**Drosophila melanogaster Splicing factor Cactin (cactin)**

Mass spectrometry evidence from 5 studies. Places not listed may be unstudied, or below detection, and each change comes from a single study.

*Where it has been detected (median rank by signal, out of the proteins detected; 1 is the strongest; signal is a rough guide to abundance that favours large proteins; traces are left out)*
- prepupa  rank 4500 of 6900 (1 study)

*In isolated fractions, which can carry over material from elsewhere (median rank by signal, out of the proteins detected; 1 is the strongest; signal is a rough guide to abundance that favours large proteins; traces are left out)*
- L2-4 cells, final pellet  rank 600 of 3300 (1 study)
- embryo, nucleus  rank 960 of 3600 (1 study)

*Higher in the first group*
- Drosophila S2R+ cells; Fl(2)d knockdown vs lacZ control knockdown: 1.8× (n=4)

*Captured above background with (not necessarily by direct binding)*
- oligo-dT polyA+ RNA pull-downs from Drosophila S2 cells; UV crosslinked vs non-crosslinked: 13× (n=3)
- oligo-dT polyA+ RNA pull-downs from Drosophila S2 cells; formaldehyde crosslinked vs non-crosslinked: 22× (n=3)